# Protein mesh (mesh) in Drosophila melanogaster

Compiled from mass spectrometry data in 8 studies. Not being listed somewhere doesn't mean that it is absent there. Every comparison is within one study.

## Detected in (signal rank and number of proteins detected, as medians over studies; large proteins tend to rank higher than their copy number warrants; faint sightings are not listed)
- midgut	no. 95 of 1400 (3 studies, 32 to 220)
- larva	no. 1000 of 5100 (2 studies, 700 to 1300)
- whole body	no. 1100 of 4900 (2 studies, 1000 to 1200)
- prepupa	no. 1700 of 6900 (1 study)

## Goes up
- POLγ exonuclease-deficient mtDNA mutator vs tamas wild-type control, in fat body of third instar Drosophila melanogaster larvae: 2.4x (n=4)

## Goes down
- P. entomophila infection (16 h) vs uninfected, in dissected guts of adult female Drosophila melanogaster: 1.7x (n=5)